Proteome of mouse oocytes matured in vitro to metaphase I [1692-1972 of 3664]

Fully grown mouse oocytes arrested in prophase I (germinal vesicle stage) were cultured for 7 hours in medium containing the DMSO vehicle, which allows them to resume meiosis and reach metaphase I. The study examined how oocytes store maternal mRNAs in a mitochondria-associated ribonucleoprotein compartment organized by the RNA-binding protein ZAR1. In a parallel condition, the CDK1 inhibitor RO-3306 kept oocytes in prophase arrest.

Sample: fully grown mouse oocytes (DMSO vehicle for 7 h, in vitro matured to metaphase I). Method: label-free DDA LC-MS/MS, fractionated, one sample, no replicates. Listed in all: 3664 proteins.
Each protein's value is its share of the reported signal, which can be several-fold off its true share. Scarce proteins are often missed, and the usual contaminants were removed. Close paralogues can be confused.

| Rank | Gene | Protein | Abundance (ppm) |
| --- | --- | --- | --- |
| 1692 | Tra2b | Transformer-2 protein homolog beta | 36 |
| 1693 | Haus3 | HAUS augmin-like complex subunit 3 | 36 |
| 1694 | Septin3 | Neuronal-specific septin-3 | 36 |
| 1695 | Impa1 | Inositol monophosphatase 1 | 36 |
| 1696 | Pacs1 | Phosphofurin acidic cluster sorting protein 1 | 36 |
| 1697 | Eps15 | Epidermal growth factor receptor substrate 15 | 36 |
| 1698 | Syap1 | Synapse-associated protein 1 | 36 |
| 1699 | Tcl1a | T-cell leukemia/lymphoma protein 1A | 36 |
| 1700 | Ndufs5 | NADH dehydrogenase [ubiquinone] iron-sulfur protein 5 | 36 |
| 1701 | Magoh/Magohb | Protein mago nashi homolog | 36 |
| 1702 | Brox | BRO1 domain-containing protein BROX | 36 |
| 1703 | Ccz1 | Vacuolar fusion protein CCZ1 homolog | 36 |
| 1704 | Eif2b4 | Translation initiation factor eIF2B subunit delta | 35 |
| 1705 | Fbp2 | Fructose-1,6-bisphosphatase isozyme 2 | 35 |
| 1706 | Gale | UDP-glucose 4-epimerase | 35 |
| 1707 | Ubr3 | E3 ubiquitin-protein ligase UBR3 | 35 |
| 1708 | Bola2 | BolA-like protein 2 | 35 |
| 1709 | Hsdl1 | Inactive hydroxysteroid dehydrogenase-like protein 1 | 35 |
| 1710 | Fhip1a | FHF complex subunit HOOK-interacting protein 1A | 35 |
| 1711 | Cdc34 | Ubiquitin-conjugating enzyme E2 R1 | 35 |
| 1712 | Blvra | Biliverdin reductase A | 35 |
| 1713 | Rnf220 | E3 ubiquitin-protein ligase Rnf220 | 35 |
| 1714 | Igf2r | Cation-independent mannose-6-phosphate receptor | 35 |
| 1715 | Adprs | ADP-ribosylhydrolase ARH3 | 35 |
| 1716 | Ykt6 | Synaptobrevin homolog YKT6 | 35 |
| 1717 | Actl6a | Actin-like protein 6A | 35 |
| 1718 | Smg8 | Nonsense-mediated mRNA decay factor SMG8 | 35 |
| 1719 | Ttyh3 | Protein tweety homolog 3 | 35 |
| 1720 | Gstk1 | Glutathione S-transferase kappa 1 | 35 |
| 1721 | Lsm14a | Protein LSM14 homolog A | 35 |
| 1722 | Rpl38 | Large ribosomal subunit protein eL38 | 35 |
| 1723 | Clybl | Citramalyl-CoA lyase, mitochondrial | 35 |
| 1724 | Cc2d1b | Coiled-coil and C2 domain-containing protein 1B | 35 |
| 1725 | Glg1 | Golgi apparatus protein 1 | 35 |
| 1726 | Pdcd2l | Programmed cell death protein 2-like | 34 |
| 1727 | Smarca5 | SWI/SNF-related matrix-associated actin-dependent regulator of chromatin subfamily A member 5 | 34 |
| 1728 | Nin | Ninein | 34 |
| 1729 | Txlna | Alpha-taxilin | 34 |
| 1730 | Jam3 | Junctional adhesion molecule C | 34 |
| 1731 | Rangap1 | Ran GTPase-activating protein 1 | 34 |
| 1732 | Mtor | Serine/threonine-protein kinase mTOR | 34 |
| 1733 | Suclg1 | Succinate--CoA ligase [ADP/GDP-forming] subunit alpha, mitochondrial | 34 |
| 1734 | Fbxo38 | F-box only protein 38 | 34 |
| 1735 | Fasn | Fatty acid synthase | 34 |
| 1736 | Pole3 | DNA polymerase epsilon subunit 3 | 34 |
| 1737 | Lin28a | Protein lin-28 homolog A | 34 |
| 1738 | Pde8a | High affinity cAMP-specific and IBMX-insensitive 3',5'-cyclic phosphodiesterase 8A | 34 |
| 1739 | Stbd1 | Starch-binding domain-containing protein 1 | 34 |
| 1740 | Chmp1a | Charged multivesicular body protein 1a | 34 |
| 1741 | Znf207 | BUB3-interacting and GLEBS motif-containing protein ZNF207 | 34 |
| 1742 | Q9CYI0 | Protein Njmu-R1 | 34 |
| 1743 | Dpp3 | Dipeptidyl peptidase 3 | 34 |
| 1744 | Timm50 | Mitochondrial import inner membrane translocase subunit TIM50 | 34 |
| 1745 | Spcs2 | Signal peptidase complex subunit 2 | 34 |
| 1746 | Tesk2 | Dual specificity testis-specific protein kinase 2 | 34 |
| 1747 | Nudt7 | Peroxisomal coenzyme A diphosphatase NUDT7 | 34 |
| 1748 | Pik3c3 | Phosphatidylinositol 3-kinase catalytic subunit type 3 | 34 |
| 1749 | Focad | Focadhesin | 34 |
| 1750 | Naa15 | N-alpha-acetyltransferase 15, NatA auxiliary subunit | 33 |
| 1751 | Ccs | Copper chaperone for superoxide dismutase | 33 |
| 1752 | Smc4 | Structural maintenance of chromosomes protein 4 | 33 |
| 1753 | Cyrib | CYFIP-related Rac1 interactor B | 33 |
| 1754 | Fdxr | NADPH:adrenodoxin oxidoreductase, mitochondrial | 33 |
| 1755 | Rabac1 | Prenylated Rab acceptor protein 1 | 33 |
| 1756 | Rapgef5 | Rap guanine nucleotide exchange factor 5 | 33 |
| 1757 | Mastl | Serine/threonine-protein kinase greatwall | 33 |
| 1758 | Snx8 | Sorting nexin-8 | 33 |
| 1759 | Hbs1l | HBS1-like protein | 33 |
| 1760 | Haus8 | HAUS augmin-like complex subunit 8 | 33 |
| 1761 | Gcnt4 | Beta-1,3-galactosyl-O-glycosyl-glycoprotein beta-1,6-N-acetylglucosaminyltransferase 4 | 33 |
| 1762 | Galk1 | Galactokinase | 33 |
| 1763 | Lypla2 | Acyl-protein thioesterase 2 | 33 |
| 1764 | Ppa2 | Inorganic pyrophosphatase 2, mitochondrial | 33 |
| 1765 | Surf1 | Surfeit locus protein 1 | 33 |
| 1766 | Arhgap12 | Rho GTPase-activating protein 12 | 33 |
| 1767 | Vti1b | Vesicle transport through interaction with t-SNAREs homolog 1B | 33 |
| 1768 | Pikfyve | 1-phosphatidylinositol 3-phosphate 5-kinase | 33 |
| 1769 | Eif3d | Eukaryotic translation initiation factor 3 subunit D | 33 |
| 1770 | Wdr48 | WD repeat-containing protein 48 | 32 |
| 1771 | Dmxl2 | DmX-like protein 2 | 32 |
| 1772 | Tcl1b2 | Protein TCL1B2 | 32 |
| 1773 | Abhd16a | Phosphatidylserine lipase ABHD16A | 32 |
| 1774 | Fkbp8 | Peptidyl-prolyl cis-trans isomerase FKBP8 | 32 |
| 1775 | Espl1 | Separin | 32 |
| 1776 | Pfas | Phosphoribosylformylglycinamidine synthase | 32 |
| 1777 | Cldn4 | Claudin-4 | 32 |
| 1778 | Vipas39 | Spermatogenesis-defective protein 39 homolog | 32 |
| 1779 | Taf7 | Transcription initiation factor TFIID subunit 7 | 32 |
| 1780 | Phgdh | D-3-phosphoglycerate dehydrogenase | 32 |
| 1781 | Uqcrq | Cytochrome b-c1 complex subunit 8 | 32 |
| 1782 | Tbc1d1 | TBC1 domain family member 1 | 32 |
| 1783 | Ncln | BOS complex subunit NCLN | 32 |
| 1784 | Suclg2 | Succinate--CoA ligase [GDP-forming] subunit beta, mitochondrial | 32 |
| 1785 | Acadl | Long-chain specific acyl-CoA dehydrogenase, mitochondrial | 32 |
| 1786 | Ssr4 | Translocon-associated protein subunit delta | 32 |
| 1787 | Ahcyl2 | Putative adenosylhomocysteinase 3 | 32 |
| 1788 | Fam98a | Protein FAM98A | 32 |
| 1789 | Use1 | Vesicle transport protein USE1 | 32 |
| 1790 | Man2c1 | Alpha-mannosidase 2C1 | 32 |
| 1791 | Ndufa13 | NADH dehydrogenase [ubiquinone] 1 alpha subcomplex subunit 13 | 32 |
| 1792 | Hscb | Iron-sulfur cluster co-chaperone protein HscB | 32 |
| 1793 | Alkbh7 | Alpha-ketoglutarate-dependent dioxygenase alkB homolog 7, mitochondrial | 32 |
| 1794 | Bnip1 | Vesicle transport protein SEC20 | 32 |
| 1795 | Ppp2r2a | Serine/threonine-protein phosphatase 2A 55 kDa regulatory subunit B alpha isoform | 32 |
| 1796 | Ppfibp2 | Liprin-beta-2 | 32 |
| 1797 | Klhl12 | Kelch-like protein 12 | 32 |
| 1798 | Mrps5 | Small ribosomal subunit protein uS5m | 32 |
| 1799 | Fis1 | Mitochondrial fission 1 protein | 32 |
| 1800 | Exoc1 | Exocyst complex component 1 | 32 |
| 1801 | Cndp2 | Cytosolic non-specific dipeptidase | 32 |
| 1802 | Psme3ip1 | PSME3-interacting protein | 32 |
| 1803 | Atp2b1 | Plasma membrane calcium-transporting ATPase 1 | 32 |
| 1804 | Lmnb1 | Lamin-B1 | 32 |
| 1805 | Erlec1 | Endoplasmic reticulum lectin 1 | 32 |
| 1806 | Nat14 | Probable N-acetyltransferase 14 | 32 |
| 1807 | Plpp3 | Phospholipid phosphatase 3 | 32 |
| 1808 | Acacb | Acetyl-CoA carboxylase 2 | 32 |
| 1809 | Ndufs7 | NADH dehydrogenase [ubiquinone] iron-sulfur protein 7, mitochondrial | 32 |
| 1810 | Stk38 | Serine/threonine-protein kinase 38 | 32 |
| 1811 | Efl1 | Elongation factor-like GTPase 1 | 31 |
| 1812 | Nek3 | Serine/threonine-protein kinase Nek3 | 31 |
| 1813 | Rdh10 | Retinol dehydrogenase 10 | 31 |
| 1814 | Gfer | FAD-linked sulfhydryl oxidase ALR | 31 |
| 1815 | Tnks1bp1 | 182 kDa tankyrase-1-binding protein | 31 |
| 1816 | Atrn | Attractin | 31 |
| 1817 | Kpna3 | Importin subunit alpha-4 | 31 |
| 1818 | Spag9 | C-Jun-amino-terminal kinase-interacting protein 4 | 31 |
| 1819 | Gna11 | Guanine nucleotide-binding protein subunit alpha-11 | 31 |
| 1820 | Srp68 | Signal recognition particle subunit SRP68 | 31 |
| 1821 | Mark2 | Serine/threonine-protein kinase MARK2 | 31 |
| 1822 | Thnsl1 | Threonine synthase-like 1 | 31 |
| 1823 | Arfgef1 | Brefeldin A-inhibited guanine nucleotide-exchange protein 1 | 31 |
| 1824 | Atad3a | ATPase family AAA domain-containing protein 3A | 31 |
| 1825 | Tbc1d9b | TBC1 domain family member 9B | 31 |
| 1826 | Sirt2 | NAD-dependent protein deacetylase sirtuin-2 | 31 |
| 1827 | Btrc | F-box/WD repeat-containing protein 1A | 31 |
| 1828 | Lclat1 | Lysocardiolipin acyltransferase 1 | 31 |
| 1829 | Med17 | Mediator of RNA polymerase II transcription subunit 17 | 31 |
| 1830 | Ddx5 | Probable ATP-dependent RNA helicase DDX5 | 31 |
| 1831 | Lama2 | Laminin subunit alpha-2 | 31 |
| 1832 | Ttc38 | Tetratricopeptide repeat protein 38 | 31 |
| 1833 | Rbm38/Rbm24 | RNA-binding protein 38 | 31 |
| 1834 | Aida | Axin interactor, dorsalization-associated protein | 31 |
| 1835 | Vcpip1 | Deubiquitinating protein VCPIP1 | 31 |
| 1836 | Drap1 | Dr1-associated corepressor | 31 |
| 1837 | Celf1 | CUGBP Elav-like family member 1 | 31 |
| 1838 | Arhgap17 | Rho GTPase-activating protein 17 | 30 |
| 1839 | Pdlim2 | PDZ and LIM domain protein 2 | 30 |
| 1840 | Tomm40 | Mitochondrial import receptor subunit TOM40 homolog | 30 |
| 1841 | Dnajb4 | DnaJ homolog subfamily B member 4 | 30 |
| 1842 | Fnbp1l | Formin-binding protein 1-like | 30 |
| 1843 | Pla2g15 | Lysosomal phospholipase A and acyltransferase | 30 |
| 1844 | Snx16 | Sorting nexin-16 | 30 |
| 1845 | Sipa1 | Signal-induced proliferation-associated protein 1 | 30 |
| 1846 | Pitpnb | Phosphatidylinositol transfer protein beta isoform | 30 |
| 1847 | Adrm1 | Proteasomal ubiquitin receptor ADRM1 | 30 |
| 1848 | Camkmt | Calmodulin-lysine N-methyltransferase | 30 |
| 1849 | Nsdhl | Sterol-4-alpha-carboxylate 3-dehydrogenase, decarboxylating | 30 |
| 1850 | Synj2bp | Synaptojanin-2-binding protein | 30 |
| 1851 | Ndufb3 | NADH dehydrogenase [ubiquinone] 1 beta subcomplex subunit 3 | 30 |
| 1852 | Hspa14 | Heat shock 70 kDa protein 14 | 30 |
| 1853 | Pex5 | Peroxisomal targeting signal 1 receptor | 30 |
| 1854 | Nit2 | Omega-amidase NIT2 | 30 |
| 1855 | Hid1 | Protein HID1 | 30 |
| 1856 | Rwdd1 | RWD domain-containing protein 1 | 30 |
| 1857 | Usp46 | Ubiquitin carboxyl-terminal hydrolase 46 | 30 |
| 1858 | Lrpprc | Leucine-rich PPR motif-containing protein, mitochondrial | 30 |
| 1859 | Ndufaf5 | Arginine-hydroxylase NDUFAF5, mitochondrial | 30 |
| 1860 | Eif2a | Eukaryotic translation initiation factor 2A | 30 |
| 1861 | Dnajb1 | DnaJ homolog subfamily B member 1 | 30 |
| 1862 | Hsd17b12 | Very-long-chain 3-oxoacyl-CoA reductase | 30 |
| 1863 | Ppip5k2 | Inositol hexakisphosphate and diphosphoinositol-pentakisphosphate kinase 2 | 30 |
| 1864 | Rnf34 | E3 ubiquitin-protein ligase RNF34 | 30 |
| 1865 | Sec23ip | SEC23-interacting protein | 29 |
| 1866 | Pigk | GPI-anchor transamidase | 29 |
| 1867 | Trim28 | Transcription intermediary factor 1-beta | 29 |
| 1868 | Pde3a | cGMP-inhibited 3',5'-cyclic phosphodiesterase 3A | 29 |
| 1869 | Manf | Mesencephalic astrocyte-derived neurotrophic factor | 29 |
| 1870 | Kiaa2013 | Uncharacterized protein KIAA2013 | 29 |
| 1871 | Dnajc5 | DnaJ homolog subfamily C member 5 | 29 |
| 1872 | Gpm6b | Neuronal membrane glycoprotein M6-b | 29 |
| 1873 | Polr2c | DNA-directed RNA polymerase II subunit RPB3 | 29 |
| 1874 | Slc25a11 | Mitochondrial 2-oxoglutarate/malate carrier protein | 29 |
| 1875 | Rheb | GTP-binding protein Rheb | 29 |
| 1876 | Trip13 | Pachytene checkpoint protein 2 homolog | 29 |
| 1877 | Pfkp | ATP-dependent 6-phosphofructokinase, platelet type | 29 |
| 1878 | Prmt1 | Protein arginine N-methyltransferase 1 | 29 |
| 1879 | Synj1 | Synaptojanin-1 | 29 |
| 1880 | Kif1b | Kinesin-like protein KIF1B | 29 |
| 1881 | Serpinb5 | Serpin B5 | 29 |
| 1882 | Dicer1 | Endoribonuclease Dicer | 29 |
| 1883 | Ppp2r2d | Serine/threonine-protein phosphatase 2A 55 kDa regulatory subunit B delta isoform | 29 |
| 1884 | Txndc9 | Thioredoxin domain-containing protein 9 | 29 |
| 1885 | Ap3m1 | AP-3 complex subunit mu-1 | 29 |
| 1886 | Hdhd2 | Haloacid dehalogenase-like hydrolase domain-containing protein 2 | 29 |
| 1887 | Kpna4 | Importin subunit alpha-3 | 29 |
| 1888 | Higd1a | HIG1 domain family member 1A, mitochondrial | 29 |
| 1889 | Gmppb | Mannose-1-phosphate guanylyltransferase catalytic subunit beta | 29 |
| 1890 | Kdsr | 3-ketodihydrosphingosine reductase | 29 |
| 1891 | Nckap1 | Nck-associated protein 1 | 29 |
| 1892 | Grb2 | Growth factor receptor-bound protein 2 | 29 |
| 1893 | Nup98 | Nuclear pore complex protein Nup98-Nup96 | 29 |
| 1894 | Dysf | Dysferlin | 29 |
| 1895 | Vps33b | Vacuolar protein sorting-associated protein 33B | 28 |
| 1896 | Hras | GTPase HRas | 28 |
| 1897 | Ptrh2 | Peptidyl-tRNA hydrolase 2, mitochondrial | 28 |
| 1898 | Ankfy1 | Rabankyrin-5 | 28 |
| 1899 | Golm1 | Golgi membrane protein 1 | 28 |
| 1900 | Prpf8 | Pre-mRNA-processing-splicing factor 8 | 28 |
| 1901 | Mpc2 | Mitochondrial pyruvate carrier 2 | 28 |
| 1902 | Nudt9 | ADP-ribose pyrophosphatase, mitochondrial | 28 |
| 1903 | Cxadr | Coxsackievirus and adenovirus receptor homolog | 28 |
| 1904 | Ahsa2 | Activator of 90 kDa heat shock protein ATPase homolog 2 | 28 |
| 1905 | Sptan1 | Spectrin alpha chain, non-erythrocytic 1 | 28 |
| 1906 | Vma22 | Vacuolar ATPase assembly protein VMA22 | 28 |
| 1907 | Gripap1 | GRIP1-associated protein 1 | 28 |
| 1908 | Snap29 | Synaptosomal-associated protein 29 | 28 |
| 1909 | Hdac2 | Histone deacetylase 2 | 28 |
| 1910 | Cd2bp2 | CD2 antigen cytoplasmic tail-binding protein 2 | 28 |
| 1911 | Vps4b | Vacuolar protein sorting-associated protein 4B | 28 |
| 1912 | Rps10 | Small ribosomal subunit protein eS10 | 28 |
| 1913 | Mif | Macrophage migration inhibitory factor | 28 |
| 1914 | Mrps23 | Small ribosomal subunit protein mS23 | 28 |
| 1915 | H2-D1 | H-2 class I histocompatibility antigen, D-K alpha chain | 28 |
| 1916 | Dera | Deoxyribose-phosphate aldolase | 28 |
| 1917 | Zwilch | Protein zwilch homolog | 28 |
| 1918 | Rabggtb | Geranylgeranyl transferase type-2 subunit beta | 28 |
| 1919 | Alkbh5 | RNA demethylase ALKBH5 | 28 |
| 1920 | Rad51 | DNA repair protein RAD51 homolog 1 | 28 |
| 1921 | Capn1 | Calpain-1 catalytic subunit | 28 |
| 1922 | Myo1e | Unconventional myosin-Ie | 28 |
| 1923 | Tcea1 | Transcription elongation factor A protein 1 | 28 |
| 1924 | Tm7sf2 | Delta(14)-sterol reductase TM7SF2 | 27 |
| 1925 | Trappc11 | Trafficking protein particle complex subunit 11 | 27 |
| 1926 | Ociad1 | OCIA domain-containing protein 1 | 27 |
| 1927 | Rock1 | Rho-associated protein kinase 1 | 27 |
| 1928 | Uvrag | UV radiation resistance-associated protein | 27 |
| 1929 | Ppil4 | Peptidyl-prolyl cis-trans isomerase-like 4 | 27 |
| 1930 | Fig4 | Polyphosphoinositide phosphatase | 27 |
| 1931 | Raet1c | Retinoic acid early-inducible protein 1-gamma | 27 |
| 1932 | Rbm8a | RNA-binding protein 8A | 27 |
| 1933 | Cyfip1 | Cytoplasmic FMR1-interacting protein 1 | 27 |
| 1934 | Ppie | Peptidyl-prolyl cis-trans isomerase E | 27 |
| 1935 | Farsa | Phenylalanine--tRNA ligase alpha subunit | 27 |
| 1936 | Gpaa1 | GPI-anchor transamidase component GPAA1 | 27 |
| 1937 | Oosp2 | Oocyte-secreted protein 2 | 27 |
| 1938 | Dpm1 | Dolichol-phosphate mannosyltransferase subunit 1 | 27 |
| 1939 | Hccs | Holocytochrome c-type synthase | 27 |
| 1940 | Cks2 | Cyclin-dependent kinases regulatory subunit 2 | 27 |
| 1941 | Cd200 | OX-2 membrane glycoprotein | 27 |
| 1942 | Ptgr2 | Prostaglandin reductase 2 | 27 |
| 1943 | Hyi | Putative hydroxypyruvate isomerase | 27 |
| 1944 | Ap1s1 | AP-1 complex subunit sigma-1A | 27 |
| 1945 | Ivd | Isovaleryl-CoA dehydrogenase, mitochondrial | 27 |
| 1946 | Gnpat | Dihydroxyacetone phosphate acyltransferase | 27 |
| 1947 | Arln | Sarcoplasmic/endoplasmic reticulum calcium ATPase regulator ARLN | 27 |
| 1948 | Hectd3 | E3 ubiquitin-protein ligase HECTD3 | 27 |
| 1949 | U2af2 | Splicing factor U2AF 65 kDa subunit | 27 |
| 1950 | Strip1 | Striatin-interacting protein 1 | 27 |
| 1951 | Ehd3 | EH domain-containing protein 3 | 26 |
| 1952 | Fn3krp | Ketosamine-3-kinase | 26 |
| 1953 | Tmem126a | Transmembrane protein 126A | 26 |
| 1954 | Chp1 | Calcineurin B homologous protein 1 | 26 |
| 1955 | Ezr | Ezrin | 26 |
| 1956 | Prkar2a | cAMP-dependent protein kinase type II-alpha regulatory subunit | 26 |
| 1957 | Picalm | Phosphatidylinositol-binding clathrin assembly protein | 26 |
| 1958 | Srpk1 | SRSF protein kinase 1 | 26 |
| 1959 | Arfip2 | Arfaptin-2 | 26 |
| 1960 | Scamp4 | Secretory carrier-associated membrane protein 4 | 26 |
| 1961 | Msra | Mitochondrial peptide methionine sulfoxide reductase | 26 |
| 1962 | Apoe | Apolipoprotein E | 26 |
| 1963 | Oard1 | ADP-ribose glycohydrolase OARD1 | 26 |
| 1964 | Meak7 | MTOR-associated protein MEAK7 | 26 |
| 1965 | Mrpl1 | Large ribosomal subunit protein uL1m | 26 |
| 1966 | Rimkla | N-acetylaspartylglutamate synthase A | 26 |
| 1967 | Spg7 | Mitochondrial inner membrane m-AAA protease component paraplegin | 26 |
| 1968 | Eif2d | Eukaryotic translation initiation factor 2D | 26 |
| 1969 | Serpinb6 | Serpin B6 | 26 |
| 1970 | Magi1 | Membrane-associated guanylate kinase, WW and PDZ domain-containing protein 1 | 26 |
| 1971 | Gnl1 | Guanine nucleotide-binding protein-like 1 | 26 |
| 1972 | Parg | Poly(ADP-ribose) glycohydrolase | 26 |